Mus musculus Myocardin-related transcription factor A (Mrtfa)

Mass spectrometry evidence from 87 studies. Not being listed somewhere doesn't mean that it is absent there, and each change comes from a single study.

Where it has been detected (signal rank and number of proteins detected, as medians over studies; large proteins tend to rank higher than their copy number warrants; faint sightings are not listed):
  kidney glomerulus [#1400 of 8800 (1 study)]
  mini-oocytes [#1800 of 6000 (1 study)]
  ML-1 cells [#2500 of 7000 (1 study)]
  E0771 cells [#2600 of 6000 (1 study)]
  pancreatic cancer cells [#3100 of 7100 (1 study)]
  cortical neurons [#3500 of 8600 (1 study)]
  mast cells [#3000 of 6600 (1 study)]
  MutuDC cells [#3100 of 6400 (1 study)]
  skin fibroblasts [#2900 of 5400 (1 study)]
  bone marrow-derived macrophages [#3500 of 7800 (3 studies, 2900 to 4000)]
  NIH-3T3 cells [#3400 of 6800 (3 studies, 2600 to 4300)]
  tenocytes [#3300 of 6200 (1 study)]
  lung fibroblasts [#3500 of 7100 (1 study)]
  MII oocytes [#3000 of 5200 (2 studies, 3000 to 3100)]
  fibroblasts [#3000 of 4800 (1 study)]
  striatum [#4000 of 7800 (3 studies, 2800 to 4800)]
  C2C12 cells [#3900 of 7200 (1 study)]
  embryonic fibroblasts [#3800 of 6900 (10 studies, middle half 3500 to 4300)]
  podocytes [#4100 of 7400 (1 study)]
  Hepa 1-6 cells [#4200 of 7800 (1 study)]
  IMG microglial cells [#4200 of 7700 (2 studies, 4000 to 4300)]
  RAW264.7 cells [#3700 of 5700 (2 studies, 3500 to 3900)]
  Th2 cells [#4100 of 7100 (1 study)]
  brain [#5000 of 9400 (3 studies, 4300 to 6000)]
  immortalized bone marrow-derived macrophages [#4100 of 6300 (1 study)]
  T cells [#4200 of 6500 (2 studies, 3800 to 4500)]
  cerebral cortex [#4800 of 8600 (1 study)]
  hippocampus [#4500 of 7600 (2 studies, 4400 to 4600)]
  posterior presomitic mesoderm [#4600 of 7800 (1 study)]
  BV-2 cells [#4700 of 7100 (2 studies, 3800 to 5600)]
  cortex [#4600 of 6700 (1 study)]
  muscle stem cells [#4600 of 6900 (1 study)]
  somites [#5000 of 7800 (1 study)]
  CD4+ T cells [#4900 of 7400 (3 studies, 3900 to 5000)]
  CD8+ T cells [#4800 of 6900 (4 studies, 4200 to 5200)]
  B16-F10 cells [#5100 of 7400 (1 study)]
  anterior presomitic mesoderm [#5400 of 7800 (1 study)]
  ovary [#5500 of 7900 (1 study)]
  mammary xenograft tumor (Homo sapiens with Mus musculus) [#5700 of 8100 (1 study)]
  glomeruli [#6300 of 9700 (1 study)]
  liver [#6600 of 11000 (1 study)]
  colon [#6200 of 8800 (1 study)]
  kidney [#7100 of 11000 (1 study)]

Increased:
  B cells purified from lymph nodes of adult C57BL/6 mice; anti-CD40 + IL-4 (40 h) vs naive: 1.9× (n=3)
  cytoplasmic fraction of bone marrow cells from INR leukemic mice co-cultured with bone marrow endothelial cells; Compound 27 Elovl1 inhibitor (5 days) vs vehicle: 1.6× (n=3)
  CD8 T cells sorted from lymph nodes of P14 TCR-transgenic mice after in vitro peptide stimulation; PD184352 (2 uM) vs no inhibitor, both GP33-stimulated for 24 h: 2.1× (n=3)
  mouse embryonic stem cells (E14TG2a) differentiated towards epiblast-like cells; 48 h of epiblast-like cell induction vs untreated: 1.9× (n=4)
  quiescent primary lung fibroblasts from mice, grown to confluence in culture; 32 °C vs 37 °C, both in 350 mOsm/l medium: 1.8× (n=2)
  oocytes isolated from mouse ovaries; postnatal day 5 vs day 2: 1.9× (n=6)
  sorted male germ cells from mouse testis; early pachytene vs zygotene spermatocytes: 2.6× (n=3)
  spleen of C57BL/6J mice; 4 weeks vs 1 week of age: 1.5× (n=10)

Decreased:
  mouse oocytes and preimplantation embryos; 8-cell embryo vs 4-cell embryo: 2× (n=3)
  primary B cells from mouse lymph nodes; activated vs naive: 2.5× (n=3)
  B cells purified from lymph nodes of adult C57BL/6 mice; anti-IgM + anti-CD40 (40 h) vs naive: 2× (n=3)
  membrane fraction of bone marrow cells from INR leukemic mice cultured ex vivo; methyl beta-cyclodextrin (6 h) vs vehicle: 1.6× (n=3)
  primary cortical neurons cultured from E16.5 C57BL/6 mouse embryos; NMDA-induced chemical LTD vs untreated: 1.4× (n=4)
  mouse cytotoxic T lymphocytes (CD8+ effector T cells) expanded in culture; anti-CD3 restimulation (4.5 h) vs IL-2 maintained unstimulated, both untreated: 1.6× (n=4)
  mouse embryonic fibroblasts and early iPSC colonies during reprogramming with Yamanaka factors; CYLD-deficient vs wild-type, day 3 of reprogramming: 1.9× (n=3)
  mouse embryonic fibroblasts and early iPSC colonies during reprogramming with Yamanaka factors; CYLD-deficient vs wild-type, day 4 of reprogramming: 1.9× (n=3)
  kidney of C57BL/6J mice; 4 weeks vs 1 week of age: 3.3× (n=10)
  liver of mice fed a choline-deficient, L-amino acid-defined, high-fat diet; CGI-58 ASO vs control ASO, both on CDAHFD: 1.6× (n=6)
  Wnk1 fl/- MLL-AF9 mouse leukaemia cells grown in culture; 4-hydroxytamoxifen-induced Wnk1 deletion vs ethanol: 1.3× (n=4)
  oocytes isolated from mouse ovaries; postnatal day 15 vs day 10: 2.8× (n=6)
  primary hepatocytes isolated from liver of adult male C57BL/6NTac mice and 2D-cultured vs liver of adult male C57BL/6NTac mice; 24 h 2D culture of primary hepatocytes vs whole liver: 2.8× (n=8)
  phagosomes isolated from RAW264.7 mouse macrophages; IFN-γ activation vs resting: quantified only in resting (n=3)
  sorted male germ cells from mouse testis; zygotene vs leptotene spermatocytes: 1.9× (n=3)

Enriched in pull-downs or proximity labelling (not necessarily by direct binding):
  immunoprecipitates from brain hemispheres of newborn (P0) mice; anti-MYT1L pull-down vs IgG control, in wild-type mice: quantified only in WT MYT1L IP (n=3)
  immunoprecipitates from brain hemispheres of newborn (P0) mice; anti-MYT1L pull-down vs IgG control, in heterozygous Myt1l mutant mice: quantified only in HET MYT1L IP (n=3)

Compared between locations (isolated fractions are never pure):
  mouse neural stem cells; nucleus vs cytosol: 2.4× lower (n=4)

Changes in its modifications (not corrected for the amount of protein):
  S351 phosphorylation (Q8K4J6): mouse Ba/F3 pro-B cells expressing JAK2; ruxolitinib and EPO vs EPO alone, wild-type JAK2: 2.6× lower (n=4)
  S371 phosphorylation (Q8K4J6): mouse Ba/F3 pro-B cells expressing JAK2; JAK2 V617F vs wild-type JAK2, both untreated: 2.7× lower (n=4)
  S41 phosphorylation (Q8K4J6): 3T3-L1 adipocytes differentiated in culture from fibroblasts; BCNU and auranofin (2 h) vs untreated, both stimulated with insulin: 1.8× higher (n=4)
  S41 phosphorylation (Q8K4J6): 3T3-L1 adipocytes differentiated in culture from fibroblasts; insulin stimulation vs no insulin, both untreated: 3.9× higher (n=4)
  S41 phosphorylation (Q8K4J6): mouse 3T3-L1 adipocytes differentiated in culture; insulin (100 nM, 10 min) vs no insulin, in control cells: 9.1× higher (n=6)
  S41 phosphorylation (Q8K4J6): mouse 3T3-L1 adipocytes differentiated in culture; insulin (100 nM, 10 min) vs no insulin, in dexamethasone-treated cells: 16× higher (n=4)
  S41 phosphorylation (Q8K4J6): mouse 3T3-L1 adipocytes differentiated in culture; insulin (100 nM, 10 min) vs no insulin, in TNF-treated cells: 6.1× higher (n=4)
  S41 phosphorylation (Q8K4J6): mouse 3T3-L1 adipocytes differentiated in culture; insulin (100 nM, 10 min) vs no insulin, in MPQ-treated cells: 9.3× higher (n=4); this study has 3 more such comparisons
  S41 phosphorylation (Q8K4J6): mouse Ba/F3 pro-B cells expressing JAK2; EPO vs untreated, wild-type JAK2: 4.8× higher (n=4)
  S41 phosphorylation (Q8K4J6): mouse Ba/F3 pro-B cells expressing JAK2; ruxolitinib and EPO vs EPO alone, wild-type JAK2: 7.7× lower (n=4)
  S41 phosphorylation (Q8K4J6): ULK1/ULK2 double knockout mouse embryonic fibroblasts; HBSS starvation (1 h) vs fed DMEM, in ULK1-re-expressing cells: 1.6× lower (n=5)
  S41 phosphorylation (Q8K4J6): mouse NMuMG mammary epithelial cells stably expressing the indicated construct; Fgfr2 lacking exon 18 overexpression vs GFP: 1.8× higher (n=4)
  S41 phosphorylation (Q8K4J6): mouse NMuMG mammary epithelial cells stably expressing the indicated construct; Fgfr2 lacking exon 18 vs full-length Fgfr2: 2.3× higher (n=4)
  S423 phosphorylation (Q8K4J6): mouse 3T3-L1 adipocytes differentiated in culture; chronic insulin vs untreated, both insulin-stimulated: 2.6× lower (n=4)
  S487 phosphorylation (Q8K4J6): mouse 3T3-L1 adipocytes differentiated in culture; chronic insulin vs untreated, both insulin-stimulated: 2.8× higher (n=4)
  S492 phosphorylation (Q8K4J6): mouse 3T3-L1 adipocytes differentiated in culture; insulin (100 nM, 10 min) vs no insulin, in control cells: 1.6× higher (n=6)
  S492 phosphorylation (Q8K4J6): mouse 3T3-L1 adipocytes differentiated in culture; insulin (100 nM, 10 min) vs no insulin, in MPQ-treated cells: 1.6× higher (n=4)
  S492 phosphorylation (Q8K4J6): mouse Ba/F3 pro-B cells expressing JAK2; JAK2 V617F vs wild-type JAK2, both untreated: 1.8× higher (n=4)
  S492 phosphorylation (Q8K4J6): Erk1-knockout, Erk2-null mouse embryonic stem cells expressing analogue-sensitive Erk2 Q103A and inducible cRAF-ErT2; 4OHT induction of cRAF-ErT2 (2 h) vs non-induced, both with DMSO: 2.3× lower (n=3)
  S492 phosphorylation (Q8K4J6): Erk1-knockout, Erk2-null mouse embryonic stem cells expressing analogue-sensitive Erk2 Q103A and inducible cRAF-ErT2; 1-NM-PP1 vs DMSO pretreatment, both with 4OHT induction: 2.2× higher (n=3)
  S492 phosphorylation (Q8K4J6): mouse mammary tumour cells with a conditional p38a (Mapk14) allele, SILAC-labelled cultures, phosphopeptide-enriched; p38a deletion (4-hydroxytamoxifen) vs ethanol vehicle: 1.8× lower (n=7)
  S548 phosphorylation (Q8K4J6): mouse Ba/F3 pro-B cells expressing JAK2; EPO vs untreated, wild-type JAK2: 1.8× higher (n=4)
  S605 phosphorylation (Q8K4J6): mouse Ba/F3 pro-B cells expressing JAK2; EPO vs untreated, wild-type JAK2: quantified only in WT untreated (n=4)
  S606 phosphorylation (Q8K4J6): mouse Ba/F3 pro-B cells expressing JAK2; ruxolitinib and EPO vs EPO alone, wild-type JAK2: 3.8× lower (n=4)
  S606 phosphorylation (Q8K4J6): mouse Ba/F3 cells expressing FLT3-ITD with the insertion in the juxtamembrane domain; quizartinib (24 h) vs untreated: 3.2× lower (n=4)
  S606 phosphorylation (Q8K4J6): cortex of 4-6 week-old mice; TrkC D240A;D242A knock-in vs wild type: 1.3× higher (n=4)
  S606 phosphorylation (Q8K4J6): mouse NMuMG mammary epithelial cells stably expressing the indicated construct; Fgfr2 lacking exon 18 overexpression vs GFP: 1.8× higher (n=4)
  S606 phosphorylation (Q8K4J6): mouse NMuMG mammary epithelial cells stably expressing the indicated construct; Fgfr2 lacking exon 18 vs full-length Fgfr2: 1.6× higher (n=4)
  S810 phosphorylation (Q8K4J6): mouse mammary tumour cells with a conditional p38a (Mapk14) allele, SILAC-labelled cultures, phosphopeptide-enriched; p38a deletion (4-hydroxytamoxifen) vs ethanol vehicle: 2.3× lower (n=7)
  S829 phosphorylation (Q8K4J6): mouse 3T3-L1 adipocytes differentiated in culture; insulin (100 nM, 10 min) vs no insulin, in dexamethasone-treated cells: quantified only in dex insulin (n=4)
  S840 phosphorylation (Q8K4J6): 3T3-L1 adipocytes differentiated in culture from fibroblasts; insulin stimulation vs no insulin, both untreated: 5.9× higher (n=4)
  S840 phosphorylation (Q8K4J6): mouse 3T3-L1 adipocytes differentiated in culture; chronic insulin vs untreated, both insulin-stimulated: 3× higher (n=4)
  T485 phosphorylation (Q8K4J6): mouse 3T3-L1 adipocytes differentiated in culture; insulin (100 nM, 10 min) vs no insulin, in MPQ-treated cells: 8.1× lower (n=4)
  T488 phosphorylation (Q8K4J6): mouse 3T3-L1 adipocytes differentiated in culture; insulin (100 nM, 10 min) vs no insulin, in control cells: 1.6× higher (n=6)
  T488 phosphorylation (Q8K4J6): mouse 3T3-L1 adipocytes differentiated in culture; insulin (100 nM, 10 min) vs no insulin, in MPQ-treated cells: 1.6× higher (n=4)
  T488 phosphorylation (Q8K4J6): mouse 3T3-L1 adipocytes differentiated in culture; dexamethasone vs untreated, both unstimulated: 1.7× higher (n=4)
  T488 phosphorylation (Q8K4J6): Erk1-knockout, Erk2-null mouse embryonic stem cells expressing analogue-sensitive Erk2 Q103A and inducible cRAF-ErT2; 4OHT induction of cRAF-ErT2 (2 h) vs non-induced, both with DMSO: 2.1× lower (n=3)
  T488 phosphorylation (Q8K4J6): Erk1-knockout, Erk2-null mouse embryonic stem cells expressing analogue-sensitive Erk2 Q103A and inducible cRAF-ErT2; 1-NM-PP1 vs DMSO pretreatment, both with 4OHT induction: 1.8× higher (n=3)
  T842 phosphorylation (Q8K4J6): mouse 3T3-L1 adipocytes differentiated in culture; insulin (100 nM, 10 min) vs no insulin, in control cells: 10× higher (n=6)
  T842 phosphorylation (Q8K4J6): mouse 3T3-L1 adipocytes differentiated in culture; chronic insulin vs untreated, both insulin-stimulated: 3.6× lower (n=4)
  Y817 phosphorylation (Q8K4J6): mouse 3T3-L1 adipocytes differentiated in culture; insulin (100 nM, 10 min) vs no insulin, in control cells: 8.8× higher (n=6)
  Y817 phosphorylation (Q8K4J6): mouse 3T3-L1 adipocytes differentiated in culture; chronic insulin vs untreated, both insulin-stimulated: 2.4× lower (n=4)
  Y817 phosphorylation (Q8K4J6): mouse 3T3-L1 adipocytes differentiated in culture; dexamethasone vs untreated, both unstimulated: 2.1× higher (n=4)